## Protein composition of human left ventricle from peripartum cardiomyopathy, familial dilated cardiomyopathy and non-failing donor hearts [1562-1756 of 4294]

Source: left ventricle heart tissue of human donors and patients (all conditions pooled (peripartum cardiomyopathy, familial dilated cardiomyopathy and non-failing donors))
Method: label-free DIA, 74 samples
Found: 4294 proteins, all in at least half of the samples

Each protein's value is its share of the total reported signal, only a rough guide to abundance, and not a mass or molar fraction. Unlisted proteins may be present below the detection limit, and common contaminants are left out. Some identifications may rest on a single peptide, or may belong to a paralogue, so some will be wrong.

rank,gene,protein,amount (ppm),detected_in
1562,HTRA2,"Serine protease HTRA2, mitochondrial",26,74/74
1563,SULT1A1,Sulfotransferase 1A1,26,74/74
1564,PLIN3,Perilipin-3,26,74/74
1565,JPT2,Jupiter microtubule associated homolog 2,26,74/74
1566,RCN1,Reticulocalbin-1,26,74/74
1567,DAP3,Small ribosomal subunit protein mS29,26,74/74
1568,RPS11,Small ribosomal subunit protein uS17,26,74/74
1569,PARP1,Poly [ADP-ribose] polymerase 1,26,74/74
1570,PTPN1,Tyrosine-protein phosphatase non-receptor type 1,26,71/74
1571,FUNDC2,FUN14 domain-containing protein 2,26,74/74
1572,RPL8,Large ribosomal subunit protein uL2,26,74/74
1573,TNXB,Tenascin-X,26,74/74
1574,DIABLO,Diablo IAP-binding mitochondrial protein,26,74/74
1575,HARS2,"Histidine--tRNA ligase, mitochondrial",26,74/74
1576,SPG7,Mitochondrial inner membrane m-AAA protease component paraplegin,26,74/74
1577,AP2M1,AP-2 complex subunit mu,26,74/74
1578,ILF3,Interleukin enhancer-binding factor 3,26,74/74
1579,RPL32,Large ribosomal subunit protein eL32,26,74/74
1580,RTN4IP1,"NAD(P)H oxidoreductase RTN4IP1, mitochondrial",26,74/74
1581,PKIG,cAMP-dependent protein kinase inhibitor gamma,26,72/74
1582,COPA,Coatomer subunit alpha,26,74/74
1583,BPHL,Serine hydrolase BPHL,26,74/74
1584,MAP1LC3B2/MAP1LC3B,Microtubule-associated protein 1 light chain 3 beta 2,26,74/74
1585,LAMA4,Laminin subunit alpha-4,26,74/74
1586,MATR3,Matrin-3,26,74/74
1587,EFEMP1,EGF-containing fibulin-like extracellular matrix protein 1,26,74/74
1588,SCARB2,Lysosome membrane protein 2,26,74/74
1589,KARS1,Lysine--tRNA ligase,25,74/74
1590,CHMP4B,Charged multivesicular body protein 4b,25,74/74
1591,MRPS9,Small ribosomal subunit protein uS9m,25,74/74
1592,DYNC1LI1,Cytoplasmic dynein 1 light intermediate chain 1,25,74/74
1593,SLC27A1,Long-chain fatty acid transport protein 1,25,74/74
1594,ATP2B4,Plasma membrane calcium-transporting ATPase 4,25,74/74
1595,NONO,Non-POU domain-containing octamer-binding protein,25,74/74
1596,PSMB4,Proteasome subunit beta type-4,25,74/74
1597,COPG1,Coatomer subunit gamma-1,25,74/74
1598,CD9,CD9 antigen,25,74/74
1599,SIRT3,"NAD-dependent protein deacetylase sirtuin-3, mitochondrial",25,74/74
1600,COL5A3,Collagen alpha-3(V) chain,25,74/74
1601,CHMP5,Charged multivesicular body protein 5,25,74/74
1602,HNRNPL,Heterogeneous nuclear ribonucleoprotein L,25,74/74
1603,MYH16,Putative uncharacterized protein MYH16,25,74/74
1604,MYLK3,Myosin light chain kinase 3,25,74/74
1605,VPS35L,VPS35 endosomal protein-sorting factor-like,25,71/74
1606,UBL5,Ubiquitin-like protein 5,25,74/74
1607,TXNRD2,"Thioredoxin reductase 2, mitochondrial",25,74/74
1608,EPS15L1,Epidermal growth factor receptor substrate 15-like 1,25,74/74
1609,OSBPL1A,Oxysterol-binding protein-related protein 1,25,74/74
1610,FBLN2,Fibulin-2,25,74/74
1611,SDCBP,Syntenin-1,25,74/74
1612,SAA1/SAA2,Serum amyloid A-1 protein,25,59/74
1613,CFI,Complement factor I,25,74/74
1614,DTNB/DTNA,Dystrobrevin beta,25,74/74
1615,TMED10,Transmembrane emp24 domain-containing protein 10,25,74/74
1616,MSI2,RNA-binding protein Musashi homolog 2,25,74/74
1617,ROMO1,Reactive oxygen species modulator 1,25,74/74
1618,VPS35,Vacuolar protein sorting-associated protein 35,25,74/74
1619,PSMB5,Proteasome subunit beta type-5,25,74/74
1620,ABHD14B,Putative protein-lysine deacylase ABHD14B,25,74/74
1621,SRP14,Signal recognition particle 14 kDa protein,25,74/74
1622,MECR,"Enoyl-[acyl-carrier-protein] reductase, mitochondrial",25,74/74
1623,COQ10A,"Coenzyme Q-binding protein COQ10 homolog A, mitochondrial",25,74/74
1624,LMCD1,LIM and cysteine-rich domains protein 1,24,74/74
1625,DMAC2L,"ATP synthase subunit s, mitochondrial",24,74/74
1626,SNTB2,Beta-2-syntrophin,24,74/74
1627,TMED9,Transmembrane emp24 domain-containing protein 9,24,74/74
1628,TYMP,Thymidine phosphorylase,24,74/74
1629,MTARC2,Mitochondrial amidoxime reducing component 2,24,74/74
1630,SLC44A2,Choline transporter-like protein 2,24,74/74
1631,CD300LG,CMRF35-like molecule 9,24,63/74
1632,RPS7,Small ribosomal subunit protein eS7,24,74/74
1633,AKR1C3/AKR1C2,Aldo-keto reductase family 1 member C3,24,74/74
1634,MAVS,Mitochondrial antiviral-signaling protein,24,74/74
1635,NDUFAF4,NADH dehydrogenase [ubiquinone] 1 alpha subcomplex assembly factor 4,24,74/74
1636,UGGT1,UDP-glucose:glycoprotein glucosyltransferase 1,24,74/74
1637,ATAD3B/ATAD3A,ATPase family AAA domain-containing protein 3B,24,74/74
1638,GNG7,Guanine nucleotide-binding protein G(I)/G(S)/G(O) subunit gamma-7,24,74/74
1639,ARL8A/ARL8B,ADP-ribosylation factor-like protein 8A,24,74/74
1640,KIF5B,Kinesin-1 heavy chain,24,74/74
1641,P0DOX2,Immunoglobulin alpha-2 heavy chain,24,58/74
1642,PKIA,cAMP-dependent protein kinase inhibitor alpha,24,73/74
1643,CRK,Adapter molecule crk,24,74/74
1644,BLMH,Bleomycin hydrolase,24,74/74
1645,HNRNPUL2,Heterogeneous nuclear ribonucleoprotein U-like protein 2,24,74/74
1646,PPIL3,Peptidyl-prolyl cis-trans isomerase-like 3,24,74/74
1647,MDP1,Magnesium-dependent phosphatase 1,24,74/74
1648,NQO2,Ribosyldihydronicotinamide dehydrogenase [quinone],24,74/74
1649,TNPO1,Transportin-1,24,74/74
1650,BPNT1,"3'(2'),5'-bisphosphate nucleotidase 1",24,74/74
1651,CLTA,Clathrin light chain A,24,74/74
1652,MRPL46,Large ribosomal subunit protein mL46,24,74/74
1653,BCAP31,B-cell receptor-associated protein 31,24,74/74
1654,PAIP1,Polyadenylate-binding protein-interacting protein 1,24,74/74
1655,UBE2H,Ubiquitin-conjugating enzyme E2 H,24,74/74
1656,MRPL17,Large ribosomal subunit protein bL17m,24,74/74
1657,PTRHD1,Putative peptidyl-tRNA hydrolase PTRHD1,24,74/74
1658,KHDRBS1,"KH domain-containing, RNA-binding, signal transduction-associated protein 1",24,74/74
1659,MANF,Mesencephalic astrocyte-derived neurotrophic factor,24,74/74
1660,PERM1,PGC-1 and ERR-induced regulator in muscle protein 1,24,74/74
1661,APOM,Apolipoprotein M,24,60/74
1662,RUVBL1,RuvB-like 1,24,74/74
1663,LPL,Lipoprotein lipase,24,74/74
1664,UBQLN1,Ubiquilin-1,24,74/74
1665,MAPT,Microtubule-associated protein tau,24,74/74
1666,RPL34,Large ribosomal subunit protein eL34,24,74/74
1667,SURF4,Surfeit locus protein 4,24,74/74
1668,CNRIP1,CB1 cannabinoid receptor-interacting protein 1,24,74/74
1669,ACAD9,"Complex I assembly factor ACAD9, mitochondrial",24,74/74
1670,COPS2,COP9 signalosome complex subunit 2,23,74/74
1671,MARCKS,Myristoylated alanine-rich C-kinase substrate,23,74/74
1672,LYRM7,Complex III assembly factor LYRM7,23,74/74
1673,IER3IP1,Immediate early response 3-interacting protein 1,23,74/74
1674,FAU,Ubiquitin-like FUBI-ribosomal protein eS30 fusion protein,23,73/74
1675,TNPO2/TNPO1,Transportin-2,23,74/74
1676,SERPINA4,Kallistatin,23,73/74
1677,UBQLN2/UBQLN1,Ubiquilin-2,23,74/74
1678,COL12A1,Collagen alpha-1(XII) chain,23,74/74
1679,CPPED1,Serine/threonine-protein phosphatase CPPED1,23,74/74
1680,CSE1L,Exportin-2,23,74/74
1681,PFN2,Profilin-2,23,74/74
1682,DSC2,Desmocollin-2,23,74/74
1683,UCHL5,Ubiquitin carboxyl-terminal hydrolase isozyme L5,23,74/74
1684,UBAP2L,Ubiquitin-associated protein 2-like,23,74/74
1685,MPO,Myeloperoxidase,23,69/74
1686,BZW1/BZW2,eIF5-mimic protein 2,23,74/74
1687,COASY,Bifunctional coenzyme A synthase,23,74/74
1688,IPO7,Importin-7,23,74/74
1689,HDHD3,Haloacid dehalogenase-like hydrolase domain-containing protein 3,23,74/74
1690,KPNA4,Importin subunit alpha-3,23,74/74
1691,SEC31A,Protein transport protein Sec31A,23,74/74
1692,ARHGEF7/ARHGEF6,Rho guanine nucleotide exchange factor 7,23,74/74
1693,MTX1,Metaxin-1,23,74/74
1694,DARS1,"Aspartate--tRNA ligase, cytoplasmic",23,74/74
1695,DEK,Protein DEK,23,74/74
1696,HUWE1,E3 ubiquitin-protein ligase HUWE1,23,74/74
1697,KTN1,Kinectin,23,74/74
1698,SNX2/SNX1,Sorting nexin-2,23,74/74
1699,PDXP,Chronophin,23,74/74
1700,DENR,Density-regulated protein,23,74/74
1701,CAND1,Cullin-associated NEDD8-dissociated protein 1,23,74/74
1702,QKI,KH domain-containing RNA-binding protein QKI,23,74/74
1703,COPS8,COP9 signalosome complex subunit 8,23,74/74
1704,PTPN11,Tyrosine-protein phosphatase non-receptor type 11,23,74/74
1705,MPV17,Mitochondrial inner membrane protein Mpv17,22,72/74
1706,HYOU1,Hypoxia up-regulated protein 1,22,74/74
1707,AGO3/AGO2/AGO1,Protein argonaute-3,22,73/74
1708,SNX12,Sorting nexin-12,22,74/74
1709,AGRN,Agrin,22,74/74
1710,UBE2R2,Ubiquitin-conjugating enzyme E2 R2,22,74/74
1711,CDIPT,CDP-diacylglycerol--inositol 3-phosphatidyltransferase,22,74/74
1712,H1-10,Histone H1.10,22,74/74
1713,SNRPD3,Small nuclear ribonucleoprotein Sm D3,22,74/74
1714,MRPL54,Large ribosomal subunit protein mL54,22,73/74
1715,RBBP9,Serine hydrolase RBBP9,22,74/74
1716,CTSG,Cathepsin G,22,73/74
1717,OSBPL2,Oxysterol-binding protein-related protein 2,22,74/74
1718,SERPIND1,Heparin cofactor 2,22,74/74
1719,DDX17,Probable ATP-dependent RNA helicase DDX17,22,74/74
1720,ABI3BP,Target of Nesh-SH3,22,74/74
1721,CAV2,Caveolin-2,22,74/74
1722,THEM4,Acyl-coenzyme A thioesterase THEM4,22,72/74
1723,SEPTIN9,Septin-9,22,74/74
1724,MAPRE1,Microtubule-associated protein RP/EB family member 1,22,74/74
1725,AP2A1,AP-2 complex subunit alpha-1,22,74/74
1726,PRKAB2,5'-AMP-activated protein kinase subunit beta-2,22,74/74
1727,RAB14,Ras-related protein Rab-14,22,74/74
1728,CLYBL,"Citramalyl-CoA lyase, mitochondrial",22,74/74
1729,SYNJ2BP,Synaptojanin-2-binding protein,22,74/74
1730,FNTA,Protein farnesyltransferase/geranylgeranyltransferase type-1 subunit alpha,22,74/74
1731,RBPMS2/RBPMS,RNA-binding protein with multiple splicing 2,22,74/74
1732,ULK3,Serine/threonine-protein kinase ULK3,22,53/74
1733,RAB1B,Ras-related protein Rab-1B,22,74/74
1734,PTCD3,Small ribosomal subunit protein mS39,22,74/74
1735,HEXA,Beta-hexosaminidase subunit alpha,22,74/74
1736,DKK3,Dickkopf-related protein 3,22,74/74
1737,CD14,Monocyte differentiation antigen CD14,22,74/74
1738,PNKD,Probable thioesterase PNKD,22,63/74
1739,HCCS,Holocytochrome c-type synthase,22,74/74
1740,TIMM50,Mitochondrial import inner membrane translocase subunit TIM50,22,74/74
1741,PEPD,Xaa-Pro dipeptidase,22,74/74
1742,SULT1A3/SULT1A4,Sulfotransferase 1A3,22,74/74
1743,HAX1,HCLS1-associated protein X-1,22,74/74
1744,TRMT112,Multifunctional methyltransferase subunit TRM112-like protein,22,73/74
1745,SH3GLB1,Endophilin-B1,22,74/74
1746,EIF2S3,Eukaryotic translation initiation factor 2 subunit 3,22,74/74
1747,PCYT1A,Choline-phosphate cytidylyltransferase A,22,74/74
1748,ANP32B,Acidic leucine-rich nuclear phosphoprotein 32 family member B,22,74/74
1749,NPC2,NPC intracellular cholesterol transporter 2,22,74/74
1750,HPCAL1/NCALD,Hippocalcin-like protein 1,22,74/74
1751,CSNK2A1,Casein kinase II subunit alpha,22,74/74
1752,DMTN,Dematin,22,74/74
1753,NDUFAF7,"Protein arginine methyltransferase NDUFAF7, mitochondrial",21,74/74
1754,TATDN1,Deoxyribonuclease TATDN1,21,74/74
1755,MRPS16,Small ribosomal subunit protein bS16m,21,74/74
1756,FKBP9,Peptidyl-prolyl cis-trans isomerase FKBP9,21,74/74